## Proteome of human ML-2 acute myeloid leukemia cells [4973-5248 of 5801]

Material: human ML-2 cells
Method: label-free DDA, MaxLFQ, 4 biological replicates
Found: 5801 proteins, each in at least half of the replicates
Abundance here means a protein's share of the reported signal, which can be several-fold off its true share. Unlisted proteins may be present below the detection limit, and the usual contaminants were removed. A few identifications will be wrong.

4973. PGPEP1 Pyroglutamyl-peptidase 1: 7.5 ppm
4974. CWF19L2 CWF19-like protein 2: 7.5 ppm
4975. TRAF6 TNF receptor-associated factor 6: 7.5 ppm
4976. RNF5 E3 ubiquitin-protein ligase RNF5: 7.5 ppm
4977. RIOK3 Serine/threonine-protein kinase RIO3: 7.5 ppm, found in 3 of 4
4978. TMEM259 Membralin: 7.5 ppm
4979. AFG1L AFG1-like ATPase: 7.5 ppm, found in 2 of 4
4980. MALSU1 Mitochondrial assembly of ribosomal large subunit protein 1: 7.5 ppm
4981. TLE5 TLE family member 5: 7.5 ppm
4982. ANKRD52 Serine/threonine-protein phosphatase 6 regulatory ankyrin repeat subunit C: 7.4 ppm
4983. CARNMT1 Carnosine N-methyltransferase: 7.4 ppm, found in 3 of 4
4984. LGALS8 Galectin-8: 7.4 ppm
4985. ATG9A Autophagy-related protein 9A: 7.4 ppm
4986. MAPK9 Mitogen-activated protein kinase 9: 7.4 ppm
4987. TMEM245 Transmembrane protein 245: 7.4 ppm
4988. CD55 Complement decay-accelerating factor: 7.4 ppm
4989. ZHX2 Zinc fingers and homeoboxes protein 2: 7.4 ppm
4990. RMND1 Required for meiotic nuclear division protein 1 homolog: 7.4 ppm
4991. SDHAF4 Succinate dehydrogenase assembly factor 4, mitochondrial: 7.4 ppm, found in 3 of 4
4992. NISCH Nischarin: 7.4 ppm
4993. ZDHHC2 Palmitoyltransferase ZDHHC2: 7.4 ppm
4994. WASF1 Actin-binding protein WASF1: 7.4 ppm
4995. SLC30A1 Proton-coupled zinc antiporter SLC30A1: 7.4 ppm
4996. SP110 Sp110 nuclear body protein: 7.3 ppm, found in 3 of 4
4997. MIOS GATOR2 complex protein MIOS: 7.3 ppm
4998. FBXL12 F-box/LRR-repeat protein 12: 7.3 ppm
4999. AGPAT1 1-acyl-sn-glycerol-3-phosphate acyltransferase alpha: 7.3 ppm
5000. THAP11 THAP domain-containing protein 11: 7.3 ppm
5001. ZKSCAN8 Zinc finger protein with KRAB and SCAN domains 8: 7.3 ppm
5002. POMK Protein O-mannose kinase: 7.3 ppm
5003. YAF2 YY1-associated factor 2: 7.3 ppm
5004. MGA MAX gene-associated protein: 7.3 ppm
5005. NEPRO Nucleolus and neural progenitor protein: 7.3 ppm
5006. GPSM3 G-protein-signaling modulator 3: 7.3 ppm
5007. SPATS2 Spermatogenesis-associated serine-rich protein 2: 7.3 ppm
5008. TUBA8 Tubulin alpha-8 chain: 7.2 ppm, found in 3 of 4
5009. YIF1B Protein YIF1B: 7.2 ppm
5010. SFXN2 Sideroflexin-2: 7.2 ppm
5011. NECAP1 Adaptin ear-binding coat-associated protein 1: 7.2 ppm
5012. MEN1 Menin: 7.2 ppm
5013. FCER1G High affinity immunoglobulin epsilon receptor subunit gamma: 7.2 ppm
5014. DDX19B ATP-dependent RNA helicase DDX19B: 7.2 ppm
5015. WDR41 WD repeat-containing protein 41: 7.2 ppm, found in 3 of 4
5016. EEF1AKMT2 EEF1A lysine methyltransferase 2: 7.2 ppm
5017. ACP2 Lysosomal acid phosphatase: 7.2 ppm
5018. HAUS8 HAUS augmin-like complex subunit 8: 7.2 ppm
5019. GPR107 Protein GPR107: 7.2 ppm
5020. MICALL2 MICAL-like protein 2: 7.2 ppm
5021. HMGCR 3-hydroxy-3-methylglutaryl-coenzyme A reductase: 7.2 ppm
5022. ANKRD10 Ankyrin repeat domain-containing protein 10: 7.1 ppm, found in 3 of 4
5023. GNB1L Guanine nucleotide-binding protein subunit beta-like protein 1: 7.1 ppm, found in 3 of 4
5024. MCRIP2 MAPK regulated corepressor interacting protein 2: 7.1 ppm
5025. BAG4 BAG family molecular chaperone regulator 4: 7.1 ppm
5026. PUDP Pseudouridine-5'-phosphatase: 7.1 ppm
5027. ACAD11 Acyl-CoA dehydrogenase family member 11: 7.1 ppm
5028. CTTNBP2NL CTTNBP2 N-terminal-like protein: 7.1 ppm, found in 2 of 4
5029. TLE4 Transducin-like enhancer protein 4: 7.1 ppm
5030. FCF1 rRNA-processing protein FCF1 homolog: 7.1 ppm
5031. SYNE2 Nesprin-2: 7.1 ppm
5032. SLC25A46 Mitochondrial outer membrane protein SLC25A46: 7.1 ppm, found in 3 of 4
5033. GGACT Gamma-glutamylaminecyclotransferase: 7.1 ppm, found in 3 of 4
5034. ZCCHC3 Zinc finger CCHC domain-containing protein 3: 7.1 ppm
5035. SLC25A32 Solute carrier family 25 member 32: 7.1 ppm
5036. STARD3NL STARD3 N-terminal-like protein: 7.1 ppm
5037. TNKS1BP1 182 kDa tankyrase-1-binding protein: 7.1 ppm, found in 3 of 4
5038. GNA11 Guanine nucleotide-binding protein subunit alpha-11: 7.1 ppm
5039. BLOC1S6 Biogenesis of lysosome-related organelles complex 1 subunit 6: 7.1 ppm, found in 3 of 4
5040. STAMBPL1 AMSH-like protease: 7 ppm, found in 3 of 4
5041. NOA1 Nitric oxide-associated protein 1: 7 ppm, found in 2 of 4
5042. RGPD3 RanBP2-like and GRIP domain-containing protein 3: 7 ppm, found in 3 of 4
5043. GSE1 Genetic suppressor element 1: 7 ppm
5044. GSTCD Glutathione S-transferase C-terminal domain-containing protein: 7 ppm
5045. PHYH Phytanoyl-CoA dioxygenase, peroxisomal: 7 ppm
5046. NDUFA11 NADH dehydrogenase [ubiquinone] 1 alpha subcomplex subunit 11: 7 ppm
5047. NEU1 Sialidase-1: 7 ppm
5048. C15orf40 UPF0235 protein C15orf40: 7 ppm
5049. PLAUR Urokinase plasminogen activator surface receptor: 7 ppm, found in 3 of 4
5050. BRF1 Transcription factor IIIB 90 kDa subunit: 7 ppm
5051. ALG10/ALG10B Dol-P-Glc:Glc(2)Man(9)GlcNAc(2)-PP-Dol alpha-1,2-glucosyltransferase: 6.9 ppm
5052. COMMD6 COMM domain-containing protein 6: 6.9 ppm
5053. PARVB Beta-parvin: 6.9 ppm
5054. SNX4 Sorting nexin-4: 6.9 ppm
5055. RIDA 2-iminobutanoate/2-iminopropanoate deaminase: 6.9 ppm
5056. MAN1B1 Endoplasmic reticulum mannosyl-oligosaccharide 1,2-alpha-mannosidase: 6.9 ppm
5057. NSUN6 tRNA (cytosine(72)-C(5))-methyltransferase NSUN6: 6.9 ppm
5058. SMIM20 Small integral membrane protein 20: 6.9 ppm, found in 3 of 4
5059. DMAC2L ATP synthase subunit s, mitochondrial: 6.9 ppm
5060. GORAB RAB6-interacting golgin: 6.9 ppm
5061. KNSTRN Small kinetochore-associated protein: 6.8 ppm
5062. EEF1A2 Elongation factor 1-alpha 2: 6.8 ppm, found in 3 of 4
5063. FMNL2 Formin-like protein 2: 6.8 ppm
5064. STARD7 StAR-related lipid transfer protein 7, mitochondrial: 6.8 ppm, found in 3 of 4
5065. KDM4A Lysine-specific demethylase 4A: 6.8 ppm, found in 3 of 4
5066. SSNA1 Microtubule nucleation factor SSNA1: 6.8 ppm, found in 2 of 4
5067. BET1L BET1-like protein: 6.8 ppm
5068. CHST11 Carbohydrate sulfotransferase 11: 6.8 ppm
5069. MRPL35 Large ribosomal subunit protein bL35m: 6.8 ppm
5070. PDE6D Retinal rod rhodopsin-sensitive cGMP 3',5'-cyclic phosphodiesterase subunit delta: 6.8 ppm, found in 3 of 4
5071. TRIM38 E3 ubiquitin-protein ligase TRIM38: 6.8 ppm
5072. PSMG3 Proteasome assembly chaperone 3: 6.8 ppm
5073. NUBPL Iron-sulfur cluster transfer protein NUBPL: 6.8 ppm
5074. ECM1 Extracellular matrix protein 1: 6.8 ppm, found in 3 of 4
5075. MSL1 Male-specific lethal 1 homolog: 6.8 ppm
5076. RNF31 E3 ubiquitin-protein ligase RNF31: 6.7 ppm
5077. RGN Regucalcin: 6.7 ppm
5078. RGS19 Regulator of G-protein signaling 19: 6.7 ppm, found in 3 of 4
5079. RBBP9 Serine hydrolase RBBP9: 6.7 ppm
5080. ZC3H12D Probable ribonuclease ZC3H12D: 6.7 ppm
5081. ATG101 Autophagy-related protein 101: 6.7 ppm
5082. PLCB2 1-phosphatidylinositol 4,5-bisphosphate phosphodiesterase beta-2: 6.7 ppm
5083. ADPRH ADP-ribosylhydrolase ARH1: 6.7 ppm
5084. CTU2 Cytoplasmic tRNA 2-thiolation protein 2: 6.7 ppm
5085. NRDE2 Nuclear exosome regulator NRDE2: 6.7 ppm, found in 3 of 4
5086. CACTIN Splicing factor Cactin: 6.7 ppm
5087. SENP7 Sentrin-specific protease 7: 6.7 ppm
5088. RBM4B RNA-binding protein 4B: 6.7 ppm, found in 3 of 4
5089. CENPU Centromere protein U: 6.7 ppm, found in 3 of 4
5090. MTFR1L Mitochondrial fission regulator 1-like: 6.7 ppm
5091. ASPM Abnormal spindle-like microcephaly-associated protein: 6.7 ppm, found in 3 of 4
5092. MEFV Pyrin: 6.7 ppm
5093. SPRYD3 SPRY domain-containing protein 3: 6.7 ppm
5094. TMEM161A Transmembrane protein 161A: 6.7 ppm, found in 3 of 4
5095. GPATCH1 G patch domain-containing protein 1: 6.6 ppm
5096. ZFX/ZFY Zinc finger X-chromosomal protein: 6.6 ppm
5097. TSEN54 tRNA-splicing endonuclease subunit Sen54: 6.6 ppm
5098. RAB20 Ras-related protein Rab-20: 6.6 ppm, found in 3 of 4
5099. PRRC2B Protein PRRC2B: 6.6 ppm, found in 3 of 4
5100. PPP1R12C Protein phosphatase 1 regulatory subunit 12C: 6.6 ppm
5101. ENDOG Endonuclease G, mitochondrial: 6.6 ppm, found in 2 of 4
5102. TRNAU1AP tRNA selenocysteine 1-associated protein 1: 6.6 ppm
5103. TFB1M Dimethyladenosine transferase 1, mitochondrial: 6.6 ppm
5104. SLC25A30 Kidney mitochondrial carrier protein 1: 6.6 ppm
5105. FBXO9 F-box only protein 9: 6.6 ppm, found in 2 of 4
5106. CERS5 Ceramide synthase 5: 6.6 ppm
5107. OAS1 2'-5'-oligoadenylate synthase 1: 6.6 ppm, found in 2 of 4
5108. SURF1 Surfeit locus protein 1: 6.6 ppm
5109. ZDHHC3 Palmitoyltransferase ZDHHC3: 6.6 ppm
5110. KRTCAP2 Dolichyl-diphosphooligosaccharide--protein glycosyltransferase subunit KCP2: 6.6 ppm, found in 3 of 4
5111. HDAC7 Histone deacetylase 7: 6.6 ppm
5112. SLC30A6 Zinc transporter 6: 6.6 ppm, found in 3 of 4
5113. PSMC3IP Homologous-pairing protein 2 homolog: 6.6 ppm
5114. UQCC4 Ubiquinol-cytochrome c reductase complex assembly factor 4: 6.5 ppm, found in 3 of 4
5115. TMCC3 Transmembrane and coiled-coil domain protein 3: 6.5 ppm
5116. OGFOD3 2-oxoglutarate and iron-dependent oxygenase domain-containing protein 3: 6.5 ppm
5117. FYTTD1 UAP56-interacting factor: 6.5 ppm, found in 3 of 4
5118. RBMXL1 RNA binding motif protein, X-linked-like-1: 6.5 ppm
5119. LRSAM1 E3 ubiquitin-protein ligase LRSAM1: 6.5 ppm, found in 3 of 4
5120. DGUOK Deoxyguanosine kinase, mitochondrial: 6.5 ppm, found in 3 of 4
5121. CIR1 Corepressor interacting with RBPJ 1: 6.5 ppm
5122. MTMR3 Phosphatidylinositol-3,5-bisphosphate 3-phosphatase MTMR3: 6.5 ppm, found in 3 of 4
5123. ADAM9 Disintegrin and metalloproteinase domain-containing protein 9: 6.5 ppm, found in 3 of 4
5124. FBXL20 F-box/LRR-repeat protein 20: 6.5 ppm, found in 3 of 4
5125. COMMD7 COMM domain-containing protein 7: 6.5 ppm
5126. VMA12 Vacuolar ATPase assembly protein VMA12: 6.5 ppm, found in 3 of 4
5127. NHEJ1 Non-homologous end-joining factor 1: 6.5 ppm, found in 3 of 4
5128. SLC4A7 Sodium bicarbonate cotransporter 3: 6.5 ppm
5129. SBF1 Myotubularin-related protein 5: 6.5 ppm
5130. GUF1 Translation factor GUF1, mitochondrial: 6.5 ppm, found in 3 of 4
5131. FBXL18 F-box/LRR-repeat protein 18: 6.5 ppm
5132. SLC1A3 Excitatory amino acid transporter 1: 6.4 ppm
5133. INIP SOSS complex subunit C: 6.4 ppm
5134. VPS50 Syndetin: 6.4 ppm
5135. UQCC6 Ubiquinol-cytochrome c reductase complex assembly factor 6: 6.4 ppm
5136. MICALL1 MICAL-like protein 1: 6.4 ppm, found in 3 of 4
5137. ATXN3 Ataxin-3: 6.4 ppm
5138. STK17B Serine/threonine-protein kinase 17B: 6.4 ppm
5139. PLOD2 Procollagen-lysine,2-oxoglutarate 5-dioxygenase 2: 6.4 ppm, found in 2 of 4
5140. TCF4 Transcription factor 4: 6.4 ppm, found in 2 of 4
5141. TLE3 Transducin-like enhancer protein 3: 6.4 ppm, found in 2 of 4
5142. MED10 Mediator of RNA polymerase II transcription subunit 10: 6.4 ppm
5143. LENG8 Leukocyte receptor cluster member 8: 6.4 ppm
5144. STX10 Syntaxin-10: 6.4 ppm, found in 3 of 4
5145. CDC37L1 Hsp90 co-chaperone Cdc37-like 1: 6.4 ppm
5146. KAT5 Histone acetyltransferase KAT5: 6.4 ppm
5147. KDM4B Lysine-specific demethylase 4B: 6.4 ppm, found in 3 of 4
5148. SLC43A1 Large neutral amino acids transporter small subunit 3: 6.4 ppm
5149. ACTR5 Actin-related protein 5: 6.4 ppm
5150. RETREG3 Reticulophagy regulator 3: 6.4 ppm
5151. MOCS3 Adenylyltransferase and sulfurtransferase MOCS3: 6.4 ppm
5152. PHC3 Polyhomeotic-like protein 3: 6.4 ppm
5153. EHD2 EH domain-containing protein 2: 6.4 ppm
5154. ARMH3 Armadillo-like helical domain-containing protein 3: 6.4 ppm
5155. NCK2 Cytoplasmic protein NCK2: 6.4 ppm
5156. NTHL1 Endonuclease III-like protein 1: 6.4 ppm, found in 3 of 4
5157. UNC93B1 Protein unc-93 homolog B1: 6.4 ppm
5158. AGTPBP1 Cytosolic carboxypeptidase 1: 6.4 ppm
5159. QPCTL Glutaminyl-peptide cyclotransferase-like protein: 6.4 ppm
5160. COQ8B Atypical kinase COQ8B, mitochondrial: 6.4 ppm
5161. ELOVL5 Very long chain fatty acid elongase 5: 6.4 ppm
5162. ING5 Inhibitor of growth protein 5: 6.3 ppm, found in 3 of 4
5163. ENDOD1 Endonuclease domain-containing 1 protein: 6.3 ppm
5164. MVB12A Multivesicular body subunit 12A: 6.3 ppm
5165. STON1 Stonin-1: 6.3 ppm, found in 2 of 4
5166. PPP1R11 E3 ubiquitin-protein ligase PPP1R11: 6.3 ppm
5167. ZNF618 Zinc finger protein 618: 6.3 ppm
5168. CDKN2C Cyclin-dependent kinase 4 inhibitor C: 6.3 ppm
5169. TMEM164 Transmembrane protein 164: 6.3 ppm
5170. PCYOX1L Prenylcysteine oxidase 1-like: 6.3 ppm, found in 3 of 4
5171. NME7 Nucleoside diphosphate kinase homolog 7: 6.2 ppm
5172. ZHX1 Zinc fingers and homeoboxes protein 1: 6.2 ppm
5173. RWDD4 RWD domain-containing protein 4: 6.2 ppm
5174. NUFIP1 FMR1-interacting protein NUFIP1: 6.2 ppm
5175. BCAS3 BCAS3 microtubule associated cell migration factor: 6.2 ppm
5176. PKN2 Serine/threonine-protein kinase N2: 6.2 ppm, found in 3 of 4
5177. ARHGAP27 Rho GTPase-activating protein 27: 6.2 ppm, found in 3 of 4
5178. PDF Peptide deformylase, mitochondrial: 6.2 ppm
5179. SPINDOC Spindlin interactor and repressor of chromatin-binding protein: 6.2 ppm
5180. GLTP Glycolipid transfer protein: 6.2 ppm, found in 3 of 4
5181. ICAM1 Intercellular adhesion molecule 1: 6.2 ppm, found in 2 of 4
5182. MTNAP1 Mitochondrial nucleoid-associated protein 1: 6.2 ppm, found in 2 of 4
5183. CKAP2L Cytoskeleton-associated protein 2-like: 6.2 ppm
5184. EPC1 Enhancer of polycomb homolog 1: 6.1 ppm, found in 3 of 4
5185. CCDC117 Coiled-coil domain-containing protein 117: 6.1 ppm
5186. MTHFR Methylenetetrahydrofolate reductase (NADPH): 6.1 ppm
5187. HYCC1 Hyccin: 6.1 ppm, found in 3 of 4
5188. IPO13 Importin-13: 6.1 ppm
5189. TOP3B DNA topoisomerase 3-beta-1: 6.1 ppm
5190. ENG Endoglin: 6.1 ppm
5191. MED30 Mediator of RNA polymerase II transcription subunit 30: 6.1 ppm
5192. TSEN34 tRNA-splicing endonuclease subunit Sen34: 6.1 ppm
5193. ZFC3H1 Zinc finger C3H1 domain-containing protein: 6.1 ppm, found in 3 of 4
5194. NDRG2 Protein NDRG2: 6.1 ppm, found in 3 of 4
5195. BMP2K BMP-2-inducible protein kinase: 6.1 ppm
5196. SLC25A17 Peroxisomal membrane protein PMP34: 6.1 ppm
5197. NOMO1 BOS complex subunit NOMO1: 6.1 ppm, found in 3 of 4
5198. ESS2 Splicing factor ESS-2 homolog: 6 ppm
5199. TRIM11 E3 ubiquitin-protein ligase TRIM11: 6 ppm, found in 3 of 4
5200. FAM111A Serine protease FAM111A: 6 ppm
5201. SNX20 Sorting nexin-20: 6 ppm
5202. SLC35A1 CMP-sialic acid transporter: 6 ppm
5203. CEP44 Centrosomal protein of 44 kDa: 6 ppm
5204. MSRB2 Methionine-R-sulfoxide reductase B2, mitochondrial: 6 ppm, found in 3 of 4
5205. MAP7 Ensconsin: 6 ppm, found in 2 of 4
5206. IL18 Interleukin-18: 6 ppm, found in 3 of 4
5207. CD59 CD59 glycoprotein: 6 ppm
5208. PSMG4 Proteasome assembly chaperone 4: 6 ppm
5209. FAM241A Uncharacterized protein FAM241A: 6 ppm
5210. TADA3 Transcriptional adapter 3: 6 ppm
5211. TRAPPC2L Trafficking protein particle complex subunit 2-like protein: 6 ppm
5212. PRUNE1 Exopolyphosphatase PRUNE1: 6 ppm
5213. RELCH RAB11-binding protein RELCH: 6 ppm, found in 3 of 4
5214. ABCC1 Multidrug resistance-associated protein 1: 6 ppm, found in 3 of 4
5215. GALNT6 Polypeptide N-acetylgalactosaminyltransferase 6: 6 ppm
5216. C1orf52 UPF0690 protein C1orf52: 5.9 ppm
5217. KCTD15 BTB/POZ domain-containing protein KCTD15: 5.9 ppm, found in 3 of 4
5218. CLK2 Dual specificity protein kinase CLK2: 5.9 ppm, found in 3 of 4
5219. RAD54L2 Helicase ARIP4: 5.9 ppm
5220. MFSD1 Lysosomal dipeptide transporter MFSD1: 5.9 ppm, found in 2 of 4
5221. MAPK8/MAPK10 Mitogen-activated protein kinase 8: 5.9 ppm
5222. HUS1 Checkpoint protein HUS1: 5.9 ppm, found in 3 of 4
5223. TTC39C Tetratricopeptide repeat protein 39C: 5.9 ppm
5224. B4GAT1 Beta-1,4-glucuronyltransferase 1: 5.9 ppm, found in 3 of 4
5225. KAT6A Histone acetyltransferase KAT6A: 5.9 ppm, found in 3 of 4
5226. DPH1 2-(3-amino-3-carboxypropyl)histidine synthase subunit 1: 5.9 ppm
5227. CMC2 COX assembly mitochondrial protein 2 homolog: 5.9 ppm
5228. CD58 Lymphocyte function-associated antigen 3: 5.9 ppm, found in 2 of 4
5229. LHPP Phospholysine phosphohistidine inorganic pyrophosphate phosphatase: 5.8 ppm
5230. SPG11 Spatacsin: 5.8 ppm, found in 3 of 4
5231. AP5B1 AP-5 complex subunit beta-1: 5.8 ppm
5232. CARD6 Caspase recruitment domain-containing protein 6: 5.8 ppm
5233. SEPSECS O-phosphoseryl-tRNA(Sec) selenium transferase: 5.8 ppm
5234. NCOA2 Nuclear receptor coactivator 2: 5.8 ppm, found in 3 of 4
5235. ATR Serine/threonine-protein kinase ATR: 5.8 ppm, found in 3 of 4
5236. RAD54B DNA repair and recombination protein RAD54B: 5.8 ppm, found in 3 of 4
5237. DPH6 Diphthine--ammonia ligase: 5.8 ppm
5238. AIDA Axin interactor, dorsalization-associated protein: 5.8 ppm
5239. JARID2 Protein Jumonji: 5.8 ppm, found in 3 of 4
5240. MCEE Methylmalonyl-CoA epimerase, mitochondrial: 5.8 ppm
5241. HSP90AB4P Putative heat shock protein HSP 90-beta 4: 5.8 ppm, found in 2 of 4
5242. CENPS Centromere protein S: 5.8 ppm
5243. ZDHHC5 Palmitoyltransferase ZDHHC5: 5.8 ppm
5244. RETREG2 Reticulophagy regulator 2: 5.8 ppm
5245. GEMIN8 Gem-associated protein 8: 5.8 ppm, found in 3 of 4
5246. SEC61G Protein transport protein Sec61 subunit gamma: 5.8 ppm, found in 3 of 4
5247. RPS19BP1 Active regulator of SIRT1: 5.8 ppm
5248. GDAP2 Ganglioside-induced differentiation-associated protein 2: 5.7 ppm